# DYRKP-1 AT3g17750/MIG5_4, Arabidopsis thaliana

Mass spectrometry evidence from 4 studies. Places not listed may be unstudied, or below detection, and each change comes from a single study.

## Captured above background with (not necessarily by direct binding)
  SPL-GFP anti-GFP pull-down vs input, in anti-GFP pull-downs from nuclear extracts of induced inflorescences of Arabidopsis thaliana pSPL:SPL-GFP pAP1:AP1-GR ap1 cal plants at 9 days after induction vs nuclear extracts of induced inflorescences of Arabidopsis thaliana pSPL:SPL-GFP pAP1:AP1-GR ap1 cal plants at 9 days after induction: 4.4× (n=4)
  YFP-RH3 pull-down vs untransformed control, Pst DC3000 (HopZ1a) inoculated, in anti-GFP pull-downs from leaves of adult Arabidopsis thaliana plants inoculated with Pseudomonas syringae pv. tomato DC3000 (HopZ1a): quantified only in RH3 HopZ1a (n=3)
  CASP1-TurboID vs plasma membrane TurboID (SYP122), in streptavidin pull-downs from roots of Arabidopsis thaliana seedlings fed biotin: 5.2× (n=3)
  TurboID-ROP6 pull-down vs TurboID-YFP alone, both IAA-treated, in streptavidin pull-downs from 7-day-old Arabidopsis thaliana seedlings expressing TurboID-Venus-ROP6 vs streptavidin pull-downs from 7-day-old Arabidopsis thaliana seedlings expressing TurboID-YFP: 3.9× (n=3)